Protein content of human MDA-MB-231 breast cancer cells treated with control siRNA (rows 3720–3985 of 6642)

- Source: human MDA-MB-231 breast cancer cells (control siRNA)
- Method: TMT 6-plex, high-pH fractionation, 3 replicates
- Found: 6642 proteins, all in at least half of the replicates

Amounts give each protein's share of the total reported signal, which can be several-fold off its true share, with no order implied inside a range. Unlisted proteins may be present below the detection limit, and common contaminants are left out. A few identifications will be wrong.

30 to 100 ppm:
{"Gene": "ABI2", "Accession": "F8WAL6", "Description": "Abl interactor 2"}
{"Gene": "ACADS", "Accession": "P16219", "Description": "Short-chain specific acyl-CoA dehydrogenase, mitochondrial"}
{"Gene": "ACOX3", "Accession": "O15254", "Description": "Peroxisomal acyl-coenzyme A oxidase 3"}
{"Gene": "ACSS2", "Accession": "Q9NR19", "Description": "Acetyl-coenzyme A synthetase, cytoplasmic"}
{"Gene": "ACTR1B", "Accession": "P42025", "Description": "Beta-centractin"}
{"Gene": "ACTR8", "Accession": "Q9H981", "Description": "Actin-related protein 8"}
{"Gene": "ADGRF5", "Accession": "Q8IZF2", "Description": "Adhesion G protein-coupled receptor F5"}
{"Gene": "ADIRF", "Accession": "Q15847", "Description": "Adipogenesis regulatory factor"}
{"Gene": "AGO3", "Accession": "Q9H9G7", "Description": "Protein argonaute-3"}
{"Gene": "AHR", "Accession": "P35869", "Description": "Aryl hydrocarbon receptor"}
{"Gene": "AIDA", "Accession": "Q96BJ3", "Description": "Axin interactor, dorsalization-associated protein"}
{"Gene": "AJUBA", "Accession": "Q96IF1", "Description": "LIM domain-containing protein ajuba"}
{"Gene": "ALDH5A1", "Accession": "P51649", "Description": "Succinate-semialdehyde dehydrogenase, mitochondrial"}
{"Gene": "ANO6", "Accession": "Q4KMQ2", "Description": "Anoctamin-6"}
{"Gene": "APAF1", "Accession": "O14727", "Description": "Apoptotic protease-activating factor 1"}
{"Gene": "APOBEC3B", "Accession": "B0QYD3", "Description": "DNA dC->dU-editing enzyme APOBEC-3B"}
{"Gene": "ARFRP1", "Accession": "Q13795", "Description": "ADP-ribosylation factor-related protein 1"}
{"Gene": "ARID2", "Accession": "Q68CP9", "Description": "AT-rich interactive domain-containing protein 2"}
{"Gene": "ARMC10", "Accession": "Q8N2F6", "Description": "Armadillo repeat-containing protein 10"}
{"Gene": "ARMH3", "Accession": "Q5T2E6", "Description": "Armadillo-like helical domain-containing protein 3"}
{"Gene": "ARPIN", "Accession": "Q7Z6K5", "Description": "Arpin"}
{"Gene": "ASCC1", "Accession": "Q8N9N2", "Description": "Activating signal cointegrator 1 complex subunit 1"}
{"Gene": "ASF1A", "Accession": "Q9Y294", "Description": "Histone chaperone ASF1A"}
{"Gene": "ASS1", "Accession": "P00966", "Description": "Argininosuccinate synthase"}
{"Gene": "ATP5F1E", "Accession": "P56381", "Description": "ATP synthase F(1) complex subunit epsilon, mitochondrial"}
{"Gene": "B4GALT1", "Accession": "P15291", "Description": "Beta-1,4-galactosyltransferase 1"}
{"Gene": "BCAR3", "Accession": "O75815", "Description": "Breast cancer anti-estrogen resistance protein 3"}
{"Gene": "BDH1", "Accession": "Q02338", "Description": "D-beta-hydroxybutyrate dehydrogenase, mitochondrial"}
{"Gene": "BRD8", "Accession": "Q9H0E9", "Description": "Bromodomain-containing protein 8"}
{"Gene": "BSDC1", "Accession": "Q9NW68", "Description": "BSD domain-containing protein 1"}
{"Gene": "BTN2A1", "Accession": "Q7KYR7", "Description": "Butyrophilin subfamily 2 member A1"}
{"Gene": "C7orf25", "Accession": "Q9BPX7", "Description": "UPF0415 protein C7orf25"}
{"Gene": "CAMK2G", "Accession": "Q13555", "Description": "Calcium/calmodulin-dependent protein kinase type II subunit gamma"}
{"Gene": "CASP3", "Accession": "P42574", "Description": "Caspase-3"}
{"Gene": "CAVIN2", "Accession": "O95810", "Description": "Caveolae-associated protein 2"}
{"Gene": "CCDC175", "Accession": "P0C221", "Description": "Coiled-coil domain-containing protein 175"}
{"Gene": "CCDC9", "Accession": "Q9Y3X0", "Description": "Coiled-coil domain-containing protein 9"}
{"Gene": "CCNH", "Accession": "P51946", "Description": "Cyclin-H"}
{"Gene": "CCS", "Accession": "O14618", "Description": "Copper chaperone for superoxide dismutase"}
{"Gene": "CD63", "Accession": "P08962", "Description": "CD63 antigen"}
{"Gene": "CDCA5", "Accession": "Q96FF9", "Description": "Sororin"}
{"Gene": "CDS2", "Accession": "O95674", "Description": "Phosphatidate cytidylyltransferase 2"}
{"Gene": "CDYL", "Accession": "Q9Y232", "Description": "Chromodomain Y-like protein"}
{"Gene": "CENPC", "Accession": "Q03188", "Description": "Centromere protein C"}
{"Gene": "CEP290", "Accession": "J3KNF5", "Description": "Centrosomal protein of 290 kDa"}
{"Gene": "CEP41", "Accession": "Q9BYV8", "Description": "Centrosomal protein of 41 kDa"}
{"Gene": "CHCHD4", "Accession": "Q8N4Q1", "Description": "Mitochondrial intermembrane space import and assembly protein 40"}
{"Gene": "CHM", "Accession": "P24386", "Description": "Rab proteins geranylgeranyltransferase component A 1"}
{"Gene": "CHRAC1", "Accession": "Q9NRG0", "Description": "Chromatin accessibility complex protein 1"}
{"Gene": "CHTF18", "Accession": "Q8WVB6", "Description": "Chromosome transmission fidelity protein 18 homolog"}
{"Gene": "CLCC1", "Accession": "Q96S66", "Description": "Chloride channel CLIC-like protein 1"}
{"Gene": "CLIC3", "Accession": "O95833", "Description": "Chloride intracellular channel protein 3"}
{"Gene": "COMMD5", "Accession": "Q9GZQ3", "Description": "COMM domain-containing protein 5"}
{"Gene": "COX7C", "Accession": "P15954", "Description": "Cytochrome c oxidase subunit 7C, mitochondrial"}
{"Gene": "CSNK1G3", "Accession": "Q9Y6M4", "Description": "Casein kinase I isoform gamma-3"}
{"Gene": "DCAF7", "Accession": "P61962", "Description": "DDB1- and CUL4-associated factor 7"}
{"Gene": "DCTN3", "Accession": "O75935", "Description": "Dynactin subunit 3"}
{"Gene": "DCXR", "Accession": "Q7Z4W1", "Description": "L-xylulose reductase"}
{"Gene": "DDI2", "Accession": "Q5TDH0", "Description": "Protein DDI1 homolog 2"}
{"Gene": "DDX49", "Accession": "Q9Y6V7", "Description": "Probable ATP-dependent RNA helicase DDX49"}
{"Gene": "DDX51", "Accession": "Q8N8A6", "Description": "ATP-dependent RNA helicase DDX51"}
{"Gene": "DHX38", "Accession": "Q92620", "Description": "Pre-mRNA-splicing factor ATP-dependent RNA helicase PRP16"}
{"Gene": "DLGAP4", "Accession": "Q9Y2H0", "Description": "Disks large-associated protein 4"}
{"Gene": "DNAJC16", "Accession": "Q9Y2G8", "Description": "DnaJ homolog subfamily C member 16"}
{"Gene": "DNAJC19", "Accession": "Q96DA6", "Description": "Mitochondrial import inner membrane translocase subunit TIM14"}
{"Gene": "DNASE2", "Accession": "O00115", "Description": "Deoxyribonuclease-2-alpha"}
{"Gene": "DNM1", "Accession": "Q05193", "Description": "Dynamin-1"}
{"Gene": "DNTTIP1", "Accession": "Q9H147", "Description": "Deoxynucleotidyltransferase terminal-interacting protein 1"}
{"Gene": "DPH2", "Accession": "Q9BQC3", "Description": "2-(3-amino-3-carboxypropyl)histidine synthase subunit 2"}
{"Gene": "DPY30", "Accession": "Q9C005", "Description": "Protein dpy-30 homolog"}
{"Gene": "EARS2", "Accession": "Q5JPH6", "Description": "Nondiscriminating glutamyl-tRNA synthetase EARS2, mitochondrial"}
{"Gene": "ECT2", "Accession": "Q9H8V3", "Description": "Protein ECT2"}
{"Gene": "EMC10", "Accession": "M0R2A0", "Description": "ER membrane protein complex subunit 10"}
{"Gene": "EMC6", "Accession": "Q9BV81", "Description": "ER membrane protein complex subunit 6"}
{"Gene": "ENDOD1", "Accession": "O94919", "Description": "Endonuclease domain-containing 1 protein"}
{"Gene": "EPB41", "Accession": "P11171", "Description": "Protein 4.1"}
{"Gene": "EXT1", "Accession": "Q16394", "Description": "Exostosin-1"}
{"Gene": "FADD", "Accession": "Q13158", "Description": "FAS-associated death domain protein"}
{"Gene": "FAM195B", "Accession": "I3L4Q0", "Description": "HCG1818442, isoform CRA_a"}
{"Gene": "FARS2", "Accession": "O95363", "Description": "Phenylalanine--tRNA ligase, mitochondrial"}
{"Gene": "FBXW11", "Accession": "Q9UKB1", "Description": "F-box/WD repeat-containing protein 11"}
{"Gene": "FCHO2", "Accession": "Q0JRZ9", "Description": "F-BAR domain only protein 2"}
{"Gene": "FHL3", "Accession": "Q13643", "Description": "Four and a half LIM domains protein 3"}
{"Gene": "FOSL2", "Accession": "P15408", "Description": "Fos-related antigen 2"}
{"Gene": "GAN", "Accession": "Q9H2C0", "Description": "Gigaxonin"}
{"Gene": "GATB", "Accession": "O75879", "Description": "Glutamyl-tRNA(Gln) amidotransferase subunit B, mitochondrial"}
{"Gene": "GATD1", "Accession": "Q8NB37", "Description": "Glutamine amidotransferase-like class 1 domain-containing protein 1"}
{"Gene": "GCFC2", "Accession": "P16383", "Description": "Intron Large complex component GCFC2"}
{"Gene": "GLA", "Accession": "P06280", "Description": "Alpha-galactosidase A"}
{"Gene": "GLRX", "Accession": "P35754", "Description": "Glutaredoxin-1"}
{"Gene": "GMPR", "Accession": "P36959", "Description": "GMP reductase 1"}
{"Gene": "GMPR2", "Accession": "H0YNJ6", "Description": "GMP reductase"}
{"Gene": "GPATCH1", "Accession": "Q9BRR8", "Description": "G patch domain-containing protein 1"}
{"Gene": "GSTCD", "Accession": "Q8NEC7", "Description": "Glutathione S-transferase C-terminal domain-containing protein"}
{"Gene": "GTF2H3", "Accession": "Q13889", "Description": "General transcription factor IIH subunit 3"}
{"Gene": "GTPBP6", "Accession": "O43824", "Description": "Putative GTP-binding protein 6"}
{"Gene": "GXYLT1", "Accession": "Q4G148", "Description": "Glucoside xylosyltransferase 1"}
{"Gene": "H6PD", "Accession": "O95479", "Description": "GDH/6PGL endoplasmic bifunctional protein"}
{"Gene": "HAUS3", "Accession": "Q68CZ6", "Description": "HAUS augmin-like complex subunit 3"}
{"Gene": "HDHD2", "Accession": "Q9H0R4", "Description": "Haloacid dehalogenase-like hydrolase domain-containing protein 2"}
{"Gene": "HEATR3", "Accession": "Q7Z4Q2", "Description": "HEAT repeat-containing protein 3"}
{"Gene": "HEATR5B", "Accession": "Q9P2D3", "Description": "HEAT repeat-containing protein 5B"}
{"Gene": "HEBP2", "Accession": "Q9Y5Z4", "Description": "Heme-binding protein 2"}
{"Gene": "HIF1AN", "Accession": "Q9NWT6", "Description": "Hypoxia-inducible factor 1-alpha inhibitor"}
{"Gene": "HLTF", "Accession": "Q14527", "Description": "Helicase-like transcription factor"}
{"Gene": "HMCES", "Accession": "Q96FZ2", "Description": "Abasic site processing protein HMCES"}
{"Gene": "HNMT", "Accession": "P50135", "Description": "Histamine N-methyltransferase"}
{"Gene": "HS1BP3", "Accession": "Q53T59", "Description": "HCLS1-binding protein 3"}
{"Gene": "HTRA2", "Accession": "O43464", "Description": "Serine protease HTRA2, mitochondrial"}
{"Gene": "INPP4A", "Accession": "Q96PE3", "Description": "Inositol polyphosphate-4-phosphatase type I A"}
{"Gene": "INTS10", "Accession": "Q9NVR2", "Description": "Integrator complex subunit 10"}
{"Gene": "INTS11", "Accession": "Q5TA45", "Description": "Integrator complex subunit 11"}
{"Gene": "INTS6", "Accession": "Q9UL03", "Description": "Integrator complex subunit 6"}
{"Gene": "ITPRIP", "Accession": "Q8IWB1", "Description": "Inositol 1,4,5-trisphosphate receptor-interacting protein"}
{"Gene": "JAK1", "Accession": "P23458", "Description": "Tyrosine-protein kinase JAK1"}
{"Gene": "KATNB1", "Accession": "Q9BVA0", "Description": "Katanin p80 WD40 repeat-containing subunit B1"}
{"Gene": "KCTD14", "Accession": "Q9BQ13", "Description": "BTB/POZ domain-containing protein KCTD14"}
{"Gene": "KIAA0319L", "Accession": "Q8IZA0", "Description": "Dyslexia-associated protein KIAA0319-like protein"}
{"Gene": "KIDINS220", "Accession": "Q9ULH0", "Description": "Kinase D-interacting substrate of 220 kDa"}
{"Gene": "KIF21A", "Accession": "Q7Z4S6", "Description": "Kinesin-like protein KIF21A"}
{"Gene": "KRAS", "Accession": "P01116", "Description": "GTPase KRas"}
{"Gene": "L1CAM", "Accession": "P32004", "Description": "Neural cell adhesion molecule L1"}
{"Gene": "LAMB2", "Accession": "P55268", "Description": "Laminin subunit beta-2"}
{"Gene": "LCLAT1", "Accession": "Q6UWP7", "Description": "Lysocardiolipin acyltransferase 1"}
{"Gene": "LCOR", "Accession": "Q96JN0", "Description": "Ligand-dependent corepressor"}
{"Gene": "LENG8", "Accession": "A0A087WUE4", "Description": "Leukocyte receptor cluster member 8"}
{"Gene": "LIG4", "Accession": "P49917", "Description": "DNA ligase 4"}
{"Gene": "LPGAT1", "Accession": "Q92604", "Description": "Acyl-CoA:lysophosphatidylglycerol acyltransferase 1"}
{"Gene": "LRCH3", "Accession": "Q96II8", "Description": "DISP complex protein LRCH3"}
{"Gene": "MAEA", "Accession": "E7ESC7", "Description": "Macrophage erythroblast attacher"}
{"Gene": "MAPK8", "Accession": "P45983", "Description": "Mitogen-activated protein kinase 8"}
{"Gene": "MCU", "Accession": "Q8NE86", "Description": "Calcium uniporter protein, mitochondrial"}
{"Gene": "MED27", "Accession": "Q6P2C8", "Description": "Mediator of RNA polymerase II transcription subunit 27"}
{"Gene": "MMGT1", "Accession": "Q8N4V1", "Description": "ER membrane protein complex subunit 5"}
{"Gene": "MMS22L", "Accession": "Q6ZRQ5", "Description": "Protein MMS22-like"}
{"Gene": "MMTAG2", "Accession": "Q9BU76", "Description": "Multiple myeloma tumor-associated protein 2"}
{"Gene": "MOB2", "Accession": "Q70IA6", "Description": "MOB kinase activator 2"}
{"Gene": "MPG", "Accession": "P29372", "Description": "DNA-3-methyladenine glycosylase"}
{"Gene": "MRPS11", "Accession": "P82912", "Description": "Small ribosomal subunit protein uS11m"}
{"Gene": "MRPS35", "Accession": "P82673", "Description": "Small ribosomal subunit protein mS35"}
{"Gene": "MRS2", "Accession": "Q9HD23", "Description": "Magnesium transporter MRS2 homolog, mitochondrial"}
{"Gene": "MVD", "Accession": "P53602", "Description": "Diphosphomevalonate decarboxylase"}
{"Gene": "MXRA7", "Accession": "P84157", "Description": "Matrix-remodeling-associated protein 7"}
{"Gene": "MYO19", "Accession": "Q96H55", "Description": "Unconventional myosin-XIX"}
{"Gene": "NAA16", "Accession": "Q6N069", "Description": "N-alpha-acetyltransferase 16, NatA auxiliary subunit"}
{"Gene": "NACC1", "Accession": "Q96RE7", "Description": "Nucleus accumbens-associated protein 1"}
{"Gene": "NBR1", "Accession": "Q14596", "Description": "Next to BRCA1 gene 1 protein"}
{"Gene": "NCK1", "Accession": "P16333", "Description": "SH2/SH3 adapter protein NCK1"}
{"Gene": "NDUFA13", "Accession": "Q9P0J0", "Description": "NADH dehydrogenase [ubiquinone] 1 alpha subcomplex subunit 13"}
{"Gene": "NDUFA6", "Accession": "P56556", "Description": "NADH dehydrogenase [ubiquinone] 1 alpha subcomplex subunit 6"}
{"Gene": "NECAP1", "Accession": "Q8NC96", "Description": "Adaptin ear-binding coat-associated protein 1"}
{"Gene": "NISCH", "Accession": "Q9Y2I1", "Description": "Nischarin"}
{"Gene": "NMNAT1", "Accession": "Q9HAN9", "Description": "Nicotinamide/nicotinic acid mononucleotide adenylyltransferase 1"}
{"Gene": "NOL12", "Accession": "Q9UGY1", "Description": "Nucleolar protein 12"}
{"Gene": "NPM3", "Accession": "O75607", "Description": "Nucleoplasmin-3"}
{"Gene": "NR2F2", "Accession": "P24468", "Description": "COUP transcription factor 2"}
{"Gene": "NUBP1", "Accession": "P53384", "Description": "Cytosolic Fe-S cluster assembly factor NUBP1"}
{"Gene": "NUBP2", "Accession": "Q9Y5Y2", "Description": "Cytosolic Fe-S cluster assembly factor NUBP2"}
{"Gene": "NUDT16L1", "Accession": "Q9BRJ7", "Description": "Tudor-interacting repair regulator protein"}
{"Gene": "NUDT9", "Accession": "Q9BW91", "Description": "ADP-ribose pyrophosphatase, mitochondrial"}
{"Gene": "PANK2", "Accession": "Q9BZ23", "Description": "Pantothenate kinase 2, mitochondrial"}
{"Gene": "PDCL", "Accession": "Q13371", "Description": "Phosducin-like protein"}
{"Gene": "PEX3", "Accession": "P56589", "Description": "Peroxisomal biogenesis factor 3"}
{"Gene": "PGM2L1", "Accession": "Q6PCE3", "Description": "Glucose 1,6-bisphosphate synthase"}
{"Gene": "PHAX", "Accession": "Q9H814", "Description": "Phosphorylated adapter RNA export protein"}
{"Gene": "PIP4K2B", "Accession": "P78356", "Description": "Phosphatidylinositol 5-phosphate 4-kinase type-2 beta"}
{"Gene": "PIP5K1A", "Accession": "Q99755", "Description": "Phosphatidylinositol 4-phosphate 5-kinase type-1 alpha"}
{"Gene": "PM20D2", "Accession": "Q8IYS1", "Description": "Xaa-Arg dipeptidase"}
{"Gene": "PNPO", "Accession": "Q9NVS9", "Description": "Pyridoxine-5'-phosphate oxidase"}
{"Gene": "PPP4R2", "Accession": "Q9NY27", "Description": "Serine/threonine-protein phosphatase 4 regulatory subunit 2"}
{"Gene": "PRKAG2", "Accession": "Q9UGJ0", "Description": "5'-AMP-activated protein kinase subunit gamma-2"}
{"Gene": "PRMT7", "Accession": "Q9NVM4", "Description": "Protein arginine N-methyltransferase 7"}
{"Gene": "PRR11", "Accession": "Q96HE9", "Description": "Proline-rich protein 11"}
{"Gene": "PTDSS2", "Accession": "Q9BVG9", "Description": "Phosphatidylserine synthase 2"}
{"Gene": "PTGR2", "Accession": "Q8N8N7", "Description": "Prostaglandin reductase 2"}
{"Gene": "PYCR3", "Accession": "Q53H96", "Description": "Pyrroline-5-carboxylate reductase 3"}
{"Gene": "RAB11FIP1", "Accession": "Q6WKZ4", "Description": "Rab11 family-interacting protein 1"}
{"Gene": "RAB4A", "Accession": "P20338", "Description": "Ras-related protein Rab-4A"}
{"Gene": "RABL3", "Accession": "Q5HYI8", "Description": "Rab-like protein 3"}
{"Gene": "RASA3", "Accession": "Q14644", "Description": "Ras GTPase-activating protein 3"}
{"Gene": "RBM47", "Accession": "A0AV96", "Description": "RNA-binding protein 47"}
{"Gene": "RBMX2", "Accession": "Q9Y388", "Description": "RNA-binding motif protein, X-linked 2"}
{"Gene": "RER1", "Accession": "Q9P0H9", "Description": "Protein RER1"}
{"Gene": "RETREG3", "Accession": "Q86VR2", "Description": "Reticulophagy regulator 3"}
{"Gene": "RFK", "Accession": "Q969G6", "Description": "Riboflavin kinase"}
{"Gene": "RING1", "Accession": "Q06587", "Description": "E3 ubiquitin-protein ligase RING1"}
{"Gene": "RIOK2", "Accession": "Q9BVS4", "Description": "Serine/threonine-protein kinase RIO2"}
{"Gene": "RPF1", "Accession": "Q9H9Y2", "Description": "Ribosome production factor 1"}
{"Gene": "RPUSD4", "Accession": "Q96CM3", "Description": "Pseudouridylate synthase RPUSD4, mitochondrial"}
{"Gene": "RRP8", "Accession": "O43159", "Description": "Ribosomal RNA-processing protein 8"}
{"Gene": "RWDD4", "Accession": "Q6NW29", "Description": "RWD domain-containing protein 4"}
{"Gene": "SCRN3", "Accession": "Q0VDG4", "Description": "Secernin-3"}
{"Gene": "SELENOH", "Accession": "Q8IZQ5", "Description": "Selenoprotein H"}
{"Gene": "SETX", "Accession": "Q7Z333", "Description": "Probable helicase senataxin"}
{"Gene": "SHPK", "Accession": "Q9UHJ6", "Description": "Sedoheptulokinase"}
{"Gene": "SLC27A1", "Accession": "Q6PCB7", "Description": "Long-chain fatty acid transport protein 1"}
{"Gene": "SLC35A4", "Accession": "L0R6Q1", "Description": "SLC35A4 upstream open reading frame protein"}
{"Gene": "SLC37A4", "Accession": "O43826", "Description": "Glucose-6-phosphate exchanger SLC37A4"}
{"Gene": "SLC5A3", "Accession": "P53794", "Description": "Sodium/myo-inositol cotransporter"}
{"Gene": "SMAP2", "Accession": "Q8WU79", "Description": "Stromal membrane-associated protein 2"}
{"Gene": "SMARCA2", "Accession": "P51531", "Description": "SWI/SNF-related matrix-associated actin-dependent regulator of chromatin subfamily A member 2"}
{"Gene": "SMARCAD1", "Accession": "Q9H4L7", "Description": "SWI/SNF-related matrix-associated actin-dependent regulator of chromatin subfamily A containing DEAD/H box 1"}
{"Gene": "SMN1", "Accession": "E7EQZ4", "Description": "Survival motor neuron protein"}
{"Gene": "SNAP23", "Accession": "O00161", "Description": "Synaptosomal-associated protein 23"}
{"Gene": "SNUPN", "Accession": "O95149", "Description": "Snurportin-1"}
{"Gene": "SNX4", "Accession": "O95219", "Description": "Sorting nexin-4"}
{"Gene": "SNX7", "Accession": "Q9UNH6", "Description": "Sorting nexin-7"}
{"Gene": "SPDL1", "Accession": "Q96EA4", "Description": "Protein Spindly"}
{"Gene": "SPEN", "Accession": "Q96T58", "Description": "Msx2-interacting protein"}
{"Gene": "SPOUT1", "Accession": "Q5T280", "Description": "28S rRNA (uridine-N(3))-methyltransferase"}
{"Gene": "STAP2", "Accession": "Q9UGK3", "Description": "Signal-transducing adaptor protein 2"}
{"Gene": "STARD7", "Accession": "Q9NQZ5", "Description": "StAR-related lipid transfer protein 7, mitochondrial"}
{"Gene": "STRN3", "Accession": "Q13033", "Description": "Striatin-3"}
{"Gene": "STX10", "Accession": "O60499", "Description": "Syntaxin-10"}
{"Gene": "SYNRG", "Accession": "Q9UMZ2", "Description": "Synergin gamma"}
{"Gene": "SYVN1", "Accession": "Q86TM6", "Description": "E3 ubiquitin-protein ligase synoviolin"}
{"Gene": "TAB1", "Accession": "Q15750", "Description": "TGF-beta-activated kinase 1 and MAP3K7-binding protein 1"}
{"Gene": "TAF2", "Accession": "Q6P1X5", "Description": "Transcription initiation factor TFIID subunit 2"}
{"Gene": "TAOK1", "Accession": "Q7L7X3", "Description": "Serine/threonine-protein kinase TAO1"}
{"Gene": "TDP1", "Accession": "Q9NUW8", "Description": "Tyrosyl-DNA phosphodiesterase 1"}
{"Gene": "TEX2", "Accession": "Q8IWB9", "Description": "Testis-expressed protein 2"}
{"Gene": "TGFB1I1", "Accession": "O43294", "Description": "Transforming growth factor beta-1-induced transcript 1 protein"}
{"Gene": "TGFBRAP1", "Accession": "Q8WUH2", "Description": "Transforming growth factor-beta receptor-associated protein 1"}
{"Gene": "THG1L", "Accession": "Q9NWX6", "Description": "Probable tRNA(His) guanylyltransferase"}
{"Gene": "THNSL1", "Accession": "Q8IYQ7", "Description": "Threonine synthase-like 1"}
{"Gene": "TIFA", "Accession": "Q96CG3", "Description": "TRAF-interacting protein with FHA domain-containing protein A"}
{"Gene": "TIMM10", "Accession": "P62072", "Description": "Mitochondrial import inner membrane translocase subunit Tim10"}
{"Gene": "TIMM29", "Accession": "Q9BSF4", "Description": "Mitochondrial import inner membrane translocase subunit Tim29"}
{"Gene": "TMA16", "Accession": "H0Y9X1", "Description": "Translation machinery-associated protein 16"}
{"Gene": "TMED1", "Accession": "Q13445", "Description": "Transmembrane emp24 domain-containing protein 1"}
{"Gene": "TMEM65", "Accession": "Q6PI78", "Description": "Transmembrane protein 65"}
{"Gene": "TNFRSF10B", "Accession": "O14763", "Description": "Tumor necrosis factor receptor superfamily member 10B"}
{"Gene": "TNRC6B", "Accession": "Q9UPQ9", "Description": "Trinucleotide repeat-containing gene 6B protein"}
{"Gene": "TONSL", "Accession": "Q96HA7", "Description": "Tonsoku-like protein"}
{"Gene": "TOP3A", "Accession": "Q13472", "Description": "DNA topoisomerase 3-alpha"}
{"Gene": "TOP3B", "Accession": "O95985", "Description": "DNA topoisomerase 3-beta-1"}
{"Gene": "TOX4", "Accession": "O94842", "Description": "TOX high mobility group box family member 4"}
{"Gene": "TPP1", "Accession": "O14773", "Description": "Tripeptidyl-peptidase 1"}
{"Gene": "TRAPPC5", "Accession": "Q8IUR0", "Description": "Trafficking protein particle complex subunit 5"}
{"Gene": "TRAPPC6B", "Accession": "Q86SZ2", "Description": "Trafficking protein particle complex subunit 6B"}
{"Gene": "TRMT11", "Accession": "Q7Z4G4", "Description": "tRNA (guanine(10)-N(2))-methyltransferase TRMT11"}
{"Gene": "TRMT61A", "Accession": "Q96FX7", "Description": "tRNA (adenine(58)-N(1))-methyltransferase catalytic subunit TRMT61A"}
{"Gene": "TSR2", "Accession": "Q969E8", "Description": "Pre-rRNA-processing protein TSR2 homolog"}
{"Gene": "TTI2", "Accession": "Q6NXR4", "Description": "TELO2-interacting protein 2"}
{"Gene": "TXNL4A", "Accession": "P83876", "Description": "Thioredoxin-like protein 4A"}
{"Gene": "UBASH3B", "Accession": "Q8TF42", "Description": "Ubiquitin-associated and SH3 domain-containing protein B"}
{"Gene": "UBE4B", "Accession": "O95155", "Description": "Ubiquitin conjugation factor E4 B"}
{"Gene": "UGCG", "Accession": "Q16739", "Description": "Ceramide glucosyltransferase"}
{"Gene": "URGCP", "Accession": "Q8TCY9", "Description": "Up-regulator of cell proliferation"}
{"Gene": "UVRAG", "Accession": "Q9P2Y5", "Description": "UV radiation resistance-associated gene protein"}
{"Gene": "VPS13C", "Accession": "Q709C8", "Description": "Intermembrane lipid transfer protein VPS13C"}
{"Gene": "WDFY1", "Accession": "Q8IWB7", "Description": "WD repeat and FYVE domain-containing protein 1"}
{"Gene": "WDR41", "Accession": "Q9HAD4", "Description": "WD repeat-containing protein 41"}
{"Gene": "WFS1", "Accession": "O76024", "Description": "Wolframin"}
{"Gene": "XPO6", "Accession": "Q96QU8", "Description": "Exportin-6"}
{"Gene": "YY1", "Accession": "P25490", "Description": "Transcriptional repressor protein YY1"}
{"Gene": "ZC3H13", "Accession": "Q5T200", "Description": "Zinc finger CCCH domain-containing protein 13"}
{"Gene": "ZDHHC5", "Accession": "Q9C0B5", "Description": "Palmitoyltransferase ZDHHC5"}
{"Gene": "ZMAT2", "Accession": "Q96NC0", "Description": "Zinc finger matrin-type protein 2"}
{"Gene": "ZMYM1", "Accession": "Q5SVZ6", "Description": "Zinc finger MYM-type protein 1"}
{"Gene": "ZNF148", "Accession": "Q9UQR1", "Description": "Zinc finger protein 148"}
{"Gene": "ZNF207", "Accession": "X6R4W8", "Description": "BUB3-interacting and GLEBS motif-containing protein ZNF207"}
{"Gene": "ZNF326", "Accession": "Q5BKZ1", "Description": "DBIRD complex subunit ZNF326"}
{"Gene": "ZNF451", "Accession": "Q9Y4E5", "Description": "E3 SUMO-protein ligase ZNF451"}
{"Gene": "ZNF592", "Accession": "Q92610", "Description": "Zinc finger protein 592"}
{"Gene": "ZNHIT2", "Accession": "Q9UHR6", "Description": "Zinc finger HIT domain-containing protein 2"}